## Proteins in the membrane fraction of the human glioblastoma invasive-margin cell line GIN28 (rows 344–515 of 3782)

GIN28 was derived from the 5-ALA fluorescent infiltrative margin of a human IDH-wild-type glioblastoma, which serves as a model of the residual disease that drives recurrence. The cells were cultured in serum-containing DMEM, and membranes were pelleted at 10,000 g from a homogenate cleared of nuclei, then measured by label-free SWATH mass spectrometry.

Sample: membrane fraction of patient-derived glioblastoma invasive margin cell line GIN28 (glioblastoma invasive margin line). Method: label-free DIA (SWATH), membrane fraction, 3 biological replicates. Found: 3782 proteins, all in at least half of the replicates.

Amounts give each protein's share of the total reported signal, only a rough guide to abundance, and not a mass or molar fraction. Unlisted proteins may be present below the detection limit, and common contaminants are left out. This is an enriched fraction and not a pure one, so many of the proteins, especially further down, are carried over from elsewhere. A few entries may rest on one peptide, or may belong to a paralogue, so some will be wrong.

Catechol O-methyltransferase (COMT): 560 ppm, annotated in: cytoplasm and cell membrane; Protein transport protein Sec61 subunit beta (SEC61B): 550 ppm, annotated in: endoplasmic reticulum; Myosin regulatory light chain 12B (MYL12B/MYL12A): 550 ppm; Dolichyl-diphosphooligosaccharide--protein glycosyltransferase subunit STT3A (STT3A): 550 ppm, annotated in: endoplasmic reticulum; Ras-related protein Rab-14 (RAB14): 550 ppm, annotated in: recycling endosome and early endosome membrane; S-adenosylhomocysteine hydrolase-like protein 1 (AHCYL1): 550 ppm, annotated in: endoplasmic reticulum and cytoplasm; Semaphorin-7A (SEMA7A): 550 ppm, annotated in: cell membrane; Very long-chain specific acyl-CoA dehydrogenase, mitochondrial (ACADVL): 540 ppm, annotated in: mitochondrion; Transmembrane emp24 domain-containing protein 10 (TMED10): 540 ppm, annotated in: endoplasmic reticulum and Golgi; Serine/arginine-rich splicing factor 3 (SRSF3): 540 ppm, annotated in: nucleus and cytoplasm; Hsc70-interacting protein (ST13): 540 ppm, annotated in: cytoplasm; Transmembrane protein 43 (TMEM43): 540 ppm, annotated in: endoplasmic reticulum and nucleus; DNA-dependent protein kinase catalytic subunit (PRKDC): 540 ppm, annotated in: nucleus and nucleolus; Adenylate kinase 2, mitochondrial (AK2): 530 ppm, annotated in: mitochondrion; Stress-induced-phosphoprotein 1 (STIP1): 530 ppm, annotated in: cytoplasm and nucleus; Aldo-keto reductase family 1 member B1 (AKR1B1): 530 ppm, annotated in: cytoplasm; Collagen alpha-1(I) chain (COL1A1): 530 ppm, annotated in: secreted and extracellular space; Heterogeneous nuclear ribonucleoprotein U (HNRNPU): 530 ppm, annotated in: nucleus and chromosome; Myeloid-derived growth factor (MYDGF): 530 ppm, annotated in: secreted and endoplasmic reticulum; 3-ketoacyl-CoA thiolase, mitochondrial (ACAA2): 530 ppm, annotated in: mitochondrion; Large ribosomal subunit protein eL39 (RPL39/RPL39P5): 530 ppm, annotated in: cytoplasm; Enoyl-CoA hydratase, mitochondrial (ECHS1): 520 ppm, annotated in: mitochondrion; Histone H3-7 (H3-7): 520 ppm, annotated in: nucleus and chromosome.
Signal peptide peptidase (HM13): 510 ppm, annotated in: endoplasmic reticulum and membrane; Proliferating cell nuclear antigen (PCNA): 510 ppm, annotated in: nucleus; Tripeptidyl-peptidase 2 (TPP2): 510 ppm, annotated in: cytoplasm and nucleus; ATP synthase peripheral stalk subunit b, mitochondrial (ATP5PB): 510 ppm, annotated in: mitochondrion; GTPase KRas (KRAS): 510 ppm, annotated in: cell membrane and endomembrane system; Carbonyl reductase [NADPH] 1 (CBR1): 510 ppm, annotated in: cytoplasm; Myeloid-associated differentiation marker (MYADM): 510 ppm, annotated in: membrane; CD166 antigen (ALCAM): 510 ppm, annotated in: cell membrane and cell projection; Sarcoplasmic/endoplasmic reticulum calcium ATPase 2 (ATP2A2): 510 ppm, annotated in: endoplasmic reticulum and sarcoplasmic reticulum membrane; Vigilin (HDLBP): 510 ppm, annotated in: cytoplasm and nucleus; Elongation factor 1-beta (EEF1B2): 500 ppm; Nucleoside diphosphate kinase A (NME1): 500 ppm, annotated in: cytoplasm and nucleus; T-complex protein 1 subunit delta (CCT4): 500 ppm, annotated in: cytoplasm and melanosome; Electron transfer flavoprotein subunit beta (ETFB): 500 ppm, annotated in: mitochondrion; Monocarboxylate transporter 1 (SLC16A1): 500 ppm, annotated in: cell membrane and basolateral cell membrane; Ras-related protein R-Ras (RRAS): 500 ppm, annotated in: cell membrane; Myosin light polypeptide 6 (MYL6): 500 ppm; ATP-dependent DNA helicase Q1 (RECQL): 490 ppm, annotated in: nucleus; Coronin-1C (CORO1C): 490 ppm, annotated in: cell membrane and cell projection; High affinity cationic amino acid transporter 1 (SLC7A1): 490 ppm, annotated in: cell membrane; Mitochondrial-processing peptidase subunit beta (PMPCB): 490 ppm, annotated in: mitochondrion; Collagen alpha-1(VI) chain (COL6A1): 490 ppm, annotated in: secreted and extracellular space; ER membrane protein complex subunit 1 (EMC1): 490 ppm, annotated in: endoplasmic reticulum.
Probable ATP-dependent RNA helicase DDX5 (DDX5): 490 ppm, annotated in: nucleus and nucleolus; Palmitoyl-protein thioesterase ABHD10, mitochondrial (ABHD10): 490 ppm, annotated in: mitochondrion; Transmembrane 9 superfamily member 4 (TM9SF4): 490 ppm, annotated in: membrane and Golgi; Annexin A11 (ANXA11): 490 ppm, annotated in: cytoplasm and melanosome; Interleukin enhancer-binding factor 2 (ILF2): 480 ppm, annotated in: nucleus and nucleolus; Actin-related protein 2/3 complex subunit 2 (ARPC2): 480 ppm, annotated in: cytoplasm and cytoskeleton; Aspartate aminotransferase, mitochondrial (GOT2): 480 ppm, annotated in: mitochondrion and cell membrane; UPF0696 protein C11orf68 (C11orf68): 480 ppm; ATP synthase F(0) complex subunit f, mitochondrial (ATP5MF): 480 ppm, annotated in: mitochondrion; 14-3-3 protein theta (YWHAQ): 480 ppm, annotated in: cytoplasm; SERPINE1 mRNA-binding protein 1 (SERBP1): 480 ppm, annotated in: cytoplasm and nucleus; Phosphatidylethanolamine-binding protein 1 (PEBP1): 470 ppm, annotated in: cytoplasm; Metallothionein-2 (MT2A): 470 ppm; La-related protein 1 (LARP1): 470 ppm, annotated in: cytoplasm and cytoplasmic granule; Transforming protein RhoA (RHOA): 470 ppm, annotated in: cell membrane and cytoplasm; Poly(rC)-binding protein 1 (PCBP1): 470 ppm, annotated in: nucleus and cytoplasm; Caveolae-associated protein 1 (CAVIN1): 470 ppm, annotated in: membrane and caveola; Rab GDP dissociation inhibitor beta (GDI2): 460 ppm, annotated in: cytoplasm and membrane; Secretory carrier-associated membrane protein 2 (SCAMP2): 460 ppm, annotated in: Golgi and recycling endosome membrane; Glutathione peroxidase 1 (GPX1): 460 ppm, annotated in: cytoplasm and mitochondrion; Large neutral amino acids transporter small subunit 1 (SLC7A5): 460 ppm, annotated in: apical cell membrane and cell membrane; Acetyl-CoA acetyltransferase, mitochondrial (ACAT1): 460 ppm, annotated in: mitochondrion; T-complex protein 1 subunit gamma (CCT3): 460 ppm, annotated in: cytoplasm.
Serine/threonine-protein phosphatase 2A activator (PTPA): 460 ppm, annotated in: cytoplasm and nucleus; Cytochrome c1, heme protein, mitochondrial (CYC1): 460 ppm, annotated in: mitochondrion; Heterogeneous nuclear ribonucleoprotein D0 (HNRNPD): 450 ppm, annotated in: nucleus and cytoplasm; ATP-citrate synthase (ACLY): 450 ppm, annotated in: cytoplasm and cytosol; Galectin-3-binding protein (LGALS3BP): 450 ppm, annotated in: secreted and extracellular space; Vesicle-associated membrane protein-associated protein A (VAPA): 450 ppm, annotated in: endoplasmic reticulum and cell membrane; Neutral cholesterol ester hydrolase 1 (NCEH1): 450 ppm, annotated in: cell membrane and microsome; Histidine--tRNA ligase, mitochondrial (HARS2): 450 ppm, annotated in: mitochondrion; Interferon-induced 35 kDa protein (IFI35): 440 ppm, annotated in: cytoplasm and nucleus; Talin-1 (TLN1): 440 ppm, annotated in: cell projection and ruffle membrane; Glutamate dehydrogenase 1, mitochondrial (GLUD1): 440 ppm, annotated in: mitochondrion and endoplasmic reticulum; Tyrosine--tRNA ligase, cytoplasmic (YARS1): 440 ppm, annotated in: cytoplasm and nucleus; Mitochondrial carrier homolog 2 (MTCH2): 440 ppm, annotated in: mitochondrion; Large ribosomal subunit protein eL43 (RPL37A): 440 ppm, annotated in: cytoplasm; Heat shock 70 kDa protein 1A (HSPA1A/HSPA1B): 440 ppm, annotated in: cytoplasm and nucleus; Protein ERGIC-53 (LMAN1): 430 ppm, annotated in: endoplasmic reticulum and Golgi; Glutamine amidotransferase-like class 1 domain-containing protein 3, mitochondrial (GATD3): 430 ppm, annotated in: mitochondrion; Oligosaccharyltransferase complex subunit OSTC (OSTC): 430 ppm, annotated in: endoplasmic reticulum and membrane; Succinate--CoA ligase [ADP-forming] subunit beta, mitochondrial (SUCLA2): 430 ppm, annotated in: mitochondrion; Rho-related GTP-binding protein RhoB (RHOB): 430 ppm, annotated in: late endosome membrane and cell membrane; Dihydropyrimidinase-related protein 2 (DPYSL2): 420 ppm, annotated in: cytoplasm and cytosol; F-actin-capping protein subunit beta (CAPZB): 420 ppm, annotated in: cytoplasm and cytoskeleton; Chitinase domain-containing protein 1 (CHID1): 420 ppm, annotated in: secreted and lysosome.
Pyrroline-5-carboxylate reductase 1, mitochondrial (PYCR1): 420 ppm, annotated in: mitochondrion; Protein FAM162A (FAM162A): 420 ppm, annotated in: mitochondrion; Dihydrolipoyllysine-residue succinyltransferase component of 2-oxoglutarate dehydrogenase complex, mitochondrial (DLST): 420 ppm, annotated in: mitochondrion and nucleus; Phenylalanine--tRNA ligase beta subunit (FARSB): 420 ppm, annotated in: cytoplasm; D-3-phosphoglycerate dehydrogenase (PHGDH): 420 ppm; 3-hydroxyacyl-CoA dehydrogenase type-2 (HSD17B10): 420 ppm, annotated in: mitochondrion; Peptidyl-prolyl cis-trans isomerase FKBP2 (FKBP2): 420 ppm, annotated in: endoplasmic reticulum; Actin-related protein 2/3 complex subunit 4 (ARPC4): 420 ppm, annotated in: cytoplasm and cytoskeleton; CAAX prenyl protease 1 homolog (ZMPSTE24): 420 ppm, annotated in: endoplasmic reticulum and nucleus; Ras-related protein Rab-1B (RAB1B): 420 ppm, annotated in: cytoplasm and membrane; Dedicator of cytokinesis protein 7 (DOCK7): 420 ppm, annotated in: cell projection and axon; Procollagen-lysine,2-oxoglutarate 5-dioxygenase 1 (PLOD1): 410 ppm, annotated in: rough endoplasmic reticulum membrane; Fibronectin (FN1): 410 ppm, annotated in: secreted and extracellular space; Trifunctional purine biosynthetic protein adenosine-3 (GART): 410 ppm; Glutaminase kidney isoform, mitochondrial (GLS): 410 ppm, annotated in: mitochondrion and cytoplasm; Stearoyl-CoA desaturase (SCD): 410 ppm, annotated in: endoplasmic reticulum; Ubiquitin-like modifier-activating enzyme 1 (UBA1): 410 ppm, annotated in: cytoplasm and mitochondrion; F-actin-capping protein subunit alpha-1 (CAPZA1): 410 ppm, annotated in: cytoplasm and cytoskeleton; Ras-related protein Rab-6A (RAB6A): 400 ppm, annotated in: Golgi and cytoplasmic vesicle; Heterogeneous nuclear ribonucleoprotein A/B (HNRNPAB): 400 ppm, annotated in: nucleus and cytoplasm; ADP-ribosylation factor-like protein 8B (ARL8B): 400 ppm, annotated in: late endosome membrane and lysosome; Ras-related protein Rab-35 (RAB35): 400 ppm, annotated in: cell membrane and membrane; Catenin alpha-1 (CTNNA1): 400 ppm, annotated in: cytoplasm and cytoskeleton.
Microtubule-associated protein 1B (MAP1B): 400 ppm, annotated in: cytoplasm and cytoskeleton; UDP-glucose:glycoprotein glucosyltransferase 1 (UGGT1): 400 ppm, annotated in: endoplasmic reticulum; Collagen alpha-2(I) chain (COL1A2): 400 ppm, annotated in: secreted and extracellular space; Ribonuclease inhibitor (RNH1): 390 ppm, annotated in: cytoplasm and nucleus; RNA-splicing ligase RtcB homolog (RTCB): 390 ppm, annotated in: nucleus and cytoplasm; Aladin (AAAS): 390 ppm, annotated in: nucleus and nuclear pore complex; PRA1 family protein 3 (ARL6IP5): 390 ppm, annotated in: endoplasmic reticulum and cell membrane; Aspartate--tRNA ligase, cytoplasmic (DARS1): 390 ppm, annotated in: cytoplasm and cytosol; Aldo-keto reductase family 1 member A1 (AKR1A1): 390 ppm, annotated in: cytoplasm and cytosol; Cytochrome b-c1 complex subunit 2, mitochondrial (UQCRC2): 390 ppm, annotated in: mitochondrion; Procollagen galactosyltransferase 1 (COLGALT1): 390 ppm, annotated in: endoplasmic reticulum; Histone H2A type 1-B/E (H2AC4/H2AC25/H2AC6): 390 ppm, annotated in: nucleus and chromosome; Malate dehydrogenase, cytoplasmic (MDH1): 390 ppm, annotated in: cytoplasm and cytosol; Ubiquitin-conjugating enzyme E2 variant 1 (UBE2V1): 390 ppm, annotated in: nucleus; Small ubiquitin-related modifier 2 (SUMO2): 380 ppm, annotated in: nucleus and pml body; Transmembrane emp24 domain-containing protein 5 (TMED5): 380 ppm, annotated in: endoplasmic reticulum and Golgi; Protein S100-A11 (S100A11): 380 ppm, annotated in: cytoplasm and nucleus; Ras GTPase-activating-like protein IQGAP1 (IQGAP1): 380 ppm, annotated in: cell membrane and nucleus; Aminopeptidase N (ANPEP): 380 ppm, annotated in: cell membrane; AP-3 complex subunit beta-1 (AP3B1): 380 ppm, annotated in: cytoplasmic vesicle and clathrin-coated vesicle membrane; Membrane-associated progesterone receptor component 2 (PGRMC2): 380 ppm, annotated in: membrane and nucleus; Signal recognition particle receptor subunit beta (SRPRB): 380 ppm, annotated in: endoplasmic reticulum; Prelamin-A/C (LMNA): 380 ppm, annotated in: nucleus and nucleoplasm.
Delta(3,5)-Delta(2,4)-dienoyl-CoA isomerase, mitochondrial (ECH1): 380 ppm, annotated in: mitochondrion and peroxisome; ATP-dependent RNA helicase DDX1 (DDX1): 370 ppm, annotated in: nucleus and cytoplasm; Glucose-6-phosphate isomerase (GPI): 370 ppm, annotated in: cytoplasm and secreted; Exportin-2 (CSE1L): 370 ppm, annotated in: cytoplasm and nucleus; Actin-related protein 3 (ACTR3): 370 ppm, annotated in: cytoplasm and cytoskeleton; Sacsin (SACS): 370 ppm, annotated in: cytoplasm; Heterogeneous nuclear ribonucleoprotein H (HNRNPH1): 370 ppm, annotated in: nucleus and nucleoplasm; Plasma membrane calcium-transporting ATPase 4 (ATP2B4): 370 ppm, annotated in: cell membrane and cell projection; ATP-dependent RNA helicase DHX30 (DHX30): 370 ppm, annotated in: cytoplasm and mitochondrion; C-1-tetrahydrofolate synthase, cytoplasmic (MTHFD1): 370 ppm, annotated in: cytoplasm; PRA1 family protein 2 (PRAF2): 370 ppm, annotated in: endosome membrane; Tapasin (TAPBP): 370 ppm, annotated in: endoplasmic reticulum; Prolyl 3-hydroxylase 1 (P3H1): 360 ppm, annotated in: endoplasmic reticulum and secreted; Ras-related protein Rab-10 (RAB10): 360 ppm, annotated in: cytoplasmic vesicle membrane and Golgi; Delta-1-pyrroline-5-carboxylate synthase (ALDH18A1): 360 ppm, annotated in: mitochondrion; Sodium/potassium-transporting ATPase subunit beta-1 (ATP1B1): 360 ppm, annotated in: cell membrane and apical cell membrane; Drebrin (DBN1): 360 ppm, annotated in: cytoplasm and cell projection; Transforming growth factor-beta-induced protein ig-h3 (TGFBI): 360 ppm, annotated in: secreted and extracellular space; Actin-related protein 2 (ACTR2): 360 ppm, annotated in: cytoplasm and cytoskeleton; ATP synthase F(0) complex subunit a (MT-ATP6): 360 ppm, annotated in: mitochondrion; Eukaryotic translation initiation factor 6 (EIF6): 360 ppm, annotated in: cytoplasm and nucleus; Serine/arginine-rich splicing factor 6 (SRSF6): 360 ppm, annotated in: nucleus; Leucine-rich PPR motif-containing protein, mitochondrial (LRPPRC): 360 ppm, annotated in: mitochondrion and nucleus.
Catenin beta-1 (CTNNB1): 360 ppm, annotated in: cytoplasm and nucleus; Peroxiredoxin-6 (PRDX6): 360 ppm, annotated in: cytoplasm and lysosome; Serine--tRNA ligase, cytoplasmic (SARS1): 360 ppm, annotated in: cytoplasm and nucleus; AP-2 complex subunit mu (AP2M1): 360 ppm, annotated in: cell membrane and membrane; Cytochrome b-c1 complex subunit 9 (UQCR10): 350 ppm, annotated in: mitochondrion; Non-POU domain-containing octamer-binding protein (NONO): 350 ppm, annotated in: nucleus and nucleolus; Guanine nucleotide-binding protein subunit alpha-11 (GNA11): 350 ppm, annotated in: cell membrane and cytoplasm; Thioredoxin-related transmembrane protein 1 (TMX1): 350 ppm, annotated in: endoplasmic reticulum and mitochondrion; 6-phosphogluconate dehydrogenase, decarboxylating (PGD): 350 ppm, annotated in: cytoplasm; Neuroplastin (NPTN): 350 ppm, annotated in: cell membrane and postsynaptic density; Inosine-5'-monophosphate dehydrogenase 2 (IMPDH2): 350 ppm, annotated in: cytoplasm and nucleus.